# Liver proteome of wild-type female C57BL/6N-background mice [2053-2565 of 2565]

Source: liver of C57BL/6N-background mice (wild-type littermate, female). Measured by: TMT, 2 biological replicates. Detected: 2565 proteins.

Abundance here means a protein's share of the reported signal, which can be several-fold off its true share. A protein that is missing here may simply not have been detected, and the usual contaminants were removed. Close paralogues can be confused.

Symbol	Abundance (ppm)
Mrpl19	15
Fth1	15
Rtn4ip1	15
Adsl	15
Chmp2a	15
Ptpa	15
Grb2	15
Map2k1	15
Prmt1	15
Drg2	15
Lsm3	15
Mapre2	15
Psip1	15
Scamp1	15
Sf1	15
Sephs1	15
Pycr3	15
Syap1	15
Cul5	15
Drg1	15
Prpf40a	15
Srrm1	15
Atp6v1c1	15
Slc29a1	15
Pggt1b	15
Oxa1l	15
Ccdc93	15
Cmah	15
Nup210	15
Agk	15
Alg2	15
Mrpl49	15
Ecpas	15
Ralb	15
Ubap2l	15
Farp1	14
Commd8	14
Vps25	14
Cbx1	14
Fkbp15	14
Ugt1a2	14
Hdgfl2	14
Tspan4	14
Cpped1	14
Chkb	14
Slc38a4	14
Plrg1	14
Snrpd1	14
Galt	14
Pafah1b3	14
Rap2c	14
Sec23ip	14
Atpaf2	14
Krt19	14
Rab5b	14
Znfx1	14
Cul4a	14
Pex5	14
Ank3	14
Ist1	14
Ddrgk1	14
Pdap1	14
Fam210b	14
Gmfb	14
Pex1	13
Sltm	13
Prkag1	13
Habp4	13
Pcyt1a	13
Col14a1	13
Prkaa2	13
Mrps11	13
Htra2	13
Eml2	13
Mup20	13
Ifi35	13
Fam114a2	13
Nudt8	13
Cab39	13
F11r	13
Ap3b1	13
Tcerg1	13
Mprip	13
Ptpn6	13
Mtss1	13
Tapt1	13
Slc67a1	13
Csnk2a1	13
Mrpl46	13
Acmsd	13
Thrsp	13
Yipf5	13
Stard5	12
Gnai3	12
Gps1	12
Golga4	12
Gfm2	12
Tjp2	12
Ermp1	12
Azgp1	12
Coro1a	12
Lrrfip1	12
Eps15l1	12
Larp1	12
Slc43a1	12
Slc25a45	12
Rdh14	12
Skic8	12
Pik3ap1	12
Sf3a1	12
Mat2b	12
Pex11g	12
Sun2	12
Ssbp1	12
Trappc3	12
Itgb3	11
Serhl	11
Golph3	11
Flii	11
Fam83h	11
Eif4g2	11
Lancl1	11
Atg3	11
Gfpt1	11
Prelp	11
Ptgs1	11
Spag9	11
Smu1	11
Bri3bp	11
Ilk	11
Cyp2b10	11
Trim25	11
Fam98b	11
Slc22a1	11
Golim4	11
Rcn2	11
Ugt3a1	11
Abcb4	10
Stom	10
Commd2	10
Pex3	10
Hp1bp3	10
Serpinh1	10
Hgs	10
Chmp4b	10
Mvd	10
Sf3b5	10
Iqgap1	10
Lemd3	10
A2m	10
Faf2	10
Mrpl15	10
Usp7	10
Tgoln1	10
Apoc3	10
Bsdc1	9.9
Diaph1	9.9
Manba	9.7
Smc1a	9.7
Mrps26	9.7
Actr1b	9.7
Yme1l1	9.6
Vamp4	9.5
Mtfr1l	9.5
G6pdx	9.5
Ube4a	9.5
Rps6ka3	9.5
Gcc2	9.5
Ggact	9.5
Mrps21	9.5
Fbxo22	9.4
Col1a1	9.4
Hspa2	9.4
Isoc2b	9.3
Bax	9.3
Mrps22	9.3
Puf60	9.2
Pmvk	9.2
Mapk14	9.2
Itsn1	9.2
Gorasp2	9.2
Cyp8b1	9.2
Phf5a	9
Ago2	9
Clmn	9
Erlec1	9
Slc39a14	9
Chd4	8.9
Gosr2	8.9
Cpsf6	8.9
Mapk7	8.8
Nt5c2	8.8
Nadsyn1	8.8
Ppih	8.8
Myh14	8.8
Arrb1	8.8
Fubp1	8.8
Nedd4l	8.7
Tln2	8.7
Mrpl1	8.6
Lrrc47	8.6
Pex11b	8.5
Slc7a2	8.5
Mcat	8.5
Dnajc25	8.4
Mrps7	8.4
Ruvbl2	8.3
Washc4	8.3
Srrm2	8.2
Ppp2cb	8.2
Pdk2	8.1
Tuba8	8.1
Acnat1	8
Atg16l1	8
Thop1	7.9
Supt16h	7.8
Fam98a	7.8
Tbc1d15	7.8
Gpc6	7.7
Prxl2b	7.7
Kpna6	7.7
Ruvbl1	7.6
Bin1	7.6
Clpb	7.6
Mcm2	7.6
Smim15	7.6
Nop16	7.6
Parl	7.5
Npc1	7.5
Lsm12	7.4
Plin2	7.4
Ecsit	7.4
Eps8l2	7.4
Cul3	7.3
Dnajc8	7.3
Arih1	7.3
Map2k2	7.3
Ppp1r12a	7.3
Nudt16	7.2
Rcc2	7.2
Gnb1	7.1
Slc3a2	7.1
Plbd2	7.1
Rbpms	7.1
Ppp2r5a	7
Clptm1	7
Fam114a1	7
Tubg1	7
Gucy1b1	7
Eefsec	7
Ankfy1	6.9
Stau1	6.9
Emc4	6.9
Abcb10	6.9
Fuom	6.9
Ybx3	6.8
Gsn	6.8
Ipo5	6.8
Serpina6	6.8
Nid1	6.8
Taco1	6.7
Eml4	6.7
Nagk	6.7
Macroh2a2	6.6
Tnpo2	6.6
Rab21	6.6
Tapbpl	6.5
Ctif	6.5
Glb1	6.4
Slc4a4	6.4
Ca14	6.4
Dctn1	6.4
Cnot1	6.4
Fam234a	6.3
Mug2	6.3
Stx4	6.3
Slc30a1	6.2
Exoc4	6.2
Smap	6.2
C5	6.2
Bnip3	6.1
Sdsl	6.1
Agfg2	6
Gga1	6
Dguok	6
Atp12a	6
Baiap2l1	6
Taok3	5.9
Atxn2l	5.9
Slc2a9	5.9
Slc6a12	5.8
Ube2v2	5.8
Hdhd5	5.8
Wapl	5.7
Ddx42	5.6
Smap2	5.6
Get3	5.5
C2cd2	5.5
Wdfy1	5.4
Mrpl10	5.4
Otulin	5.2
Tbcb	5.2
Mrpl39	5.2
Srp14	5.2
Cpne1	5.2
Zranb2	5.1
Akt1	5.1
Herc4	5.1
Sgpp1	5
Parp3	5
Tatdn1	5
Lmf1	5
Tapbp	5
Lamtor1	5
Rprd1b	4.9
Mib1	4.9
Epb41l2	4.9
Pigs	4.8
Tmx1	4.8
Prkab1	4.8
Smarcc2	4.8
Nae1	4.8
Mecp2	4.7
Usp47	4.7
Prkacb	4.7
Nr3c1	4.7
Atp6v1d	4.6
Bcl2l1	4.6
Ncstn	4.6
Ina	4.5
Xrn2	4.5
Snta1	4.5
Nup62	4.4
Bud31	4.4
Mrpl44	4.4
Xpnpep3	4.4
Scrib	4.4
Cirbp	4.3
Trmt112	4.3
Larp4b	4.3
Map2k4	4.3
Mtfp1	4.3
Man2c1	4.3
Ppip5k2	4.3
Cyrib	4.2
Ndufaf2	4.2
Cox15	4.2
Dpy19l1	4.2
Vbp1	4.1
Helz2	4.1
Eif2b5	4
Washc5	4
Sdc4	3.9
F9	3.9
Lims2	3.9
Stim1	3.9
Numa1	3.9
Anxa3	3.9
Sult2a2	3.8
Epm2aip1	3.8
Fnta	3.8
Rexo2	3.8
Rbmx	3.7
Sgta	3.7
Pfas	3.7
Akt2	3.7
Tubb3	3.7
Hcfc1	3.7
Cert1	3.7
Stk16	3.7
Pgghg	3.7
Prpf6	3.7
Lgalsl	3.6
Wasl	3.5
Retreg3	3.5
Srsf9	3.5
Rbm15	3.5
Timm29	3.5
Rbbp4	3.4
Eif2d	3.4
Atp6v1h	3.4
Acsl4	3.3
Osbpl11	3.3
Kif1a	3.3
Rabgap1l	3.3
Pex26	3.3
Utp3	3.3
Vps26b	3.2
Cds2	3.2
Kpna4	3.2
Vav2	3.2
Cldn3	3.2
Vps16	3.1
Dync1i2	3.1
Cpsf7	3.1
Xrcc5	3.1
Mfn1	3.1
Adpgk	3
Acacb	3
Sh3glb1	3
Slc16a10	3
Map2k3	3
Gspt2	3
Zyx	2.9
Stx16	2.9
Psme4	2.9
Eif4ebp2	2.9
Rabggtb	2.9
Slc25a4	2.9
Gapvd1	2.8
St3gal5	2.8
Dnajc2	2.8
Shtn1	2.8
Bcs1l	2.8
Lrrc40	2.8
Ccny	2.8
Amy2a5	2.7
Uap1	2.7
Myh11	2.6
Ppm1g	2.6
Ppp1cc	2.6
Sugt1	2.5
Pcmt1	2.5
Septin10	2.5
Pds5a	2.5
Mrpl40	2.5
Nhp2	2.4
Dpp9	2.4
Hgsnat	2.4
Ascc2	2.4
Tbcel	2.4
Hypk	2.3
Xab2	2.3
Thumpd1	2.3
Abcf1	2.3
Ezr	2.1
Vcpip1	2.1
Son	2
Eno2	2
Ssrp1	2
Mtor	2
Vps26c	2
Atp2b1	2
Sirt5	1.9
Mrps30	1.9
Krt7	1.9
Ero1b	1.9
Q9CYS6	1.8
Lpin1	1.8
Arvcf	1.7
Pi4ka	1.7
Ldlr	1.7
Evi5	1.6
Nup98	1.6
Dock1	1.6
Inf2	1.6
Tnks1bp1	1.6
Ripk1	1.6
Mocos	1.5
H3c2	1.5
Tubb6	1.5
Htatsf1	1.5
Rsl1d1	1.5
Cad	1.4
Ttc7a	1.4
Papss1	1.3
Erlin1	1.3
Mrps34	1.3
Stub1	1.3
Add1	1.3
Ifih1	1.3
Heatr3	1.3
Pspc1	1.3
Tmcc1	1.3
Ahsp	1.3
Zfhx3	1.2
Ddx3y	1.2
Phldb2	1.2
Cog6	1.2
Ldhb	1.2
Cybb	1.2
Kank2	1.1
Cdc42ep4	1.1
Usp15	1.1
Serpina3m	1.1
Esam	1.1
Pfkp	1.1
Fundc1	1.1
Actr10	1.1
Hnrnph1	0.96
Tmem14c	0.92
C2cd2l	0.92
Pex6	0.91
Ascc3	0.89
Raver1	0.88
Ehd2	0.88
Rras2	0.87
Usp10	0.86
Bak1	0.85
Efl1	0.83
Golga3	0.81
Gjb2	0.8
Klc4	0.79
Zfr	0.77
Rrp12	0.74
Luc7l3	0.73
Slc38a10	0.72
Ggct	0.72
Atrx	0.68
Washc2	0.66
Bccip	0.64
Ppl	0.42
Alkbh5	0.34